**cpd-1 (CarboxyPeptidase D family), Caenorhabditis elegans [P91359]**

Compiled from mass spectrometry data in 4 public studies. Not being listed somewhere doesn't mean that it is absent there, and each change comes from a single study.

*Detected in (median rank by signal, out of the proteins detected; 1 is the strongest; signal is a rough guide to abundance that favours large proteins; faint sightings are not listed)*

whole body (Caenorhabditis elegans with Salmonella enterica)  no. 170 of 320 (1 study)
young adult  no. 2500 of 5200 (2 studies, 2000 to 3000)

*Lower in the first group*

UV-B (60 mJ/cm2, 6 h) vs mock treatment, in whole L1 larvae of Caenorhabditis elegans (wild type N2): 6.2x (n=5)
UV-B (60 mJ/cm2, 6 h) vs mock treatment, in whole L1 larvae of Caenorhabditis elegans lin-52(n771) mutants: 2.7x (n=5)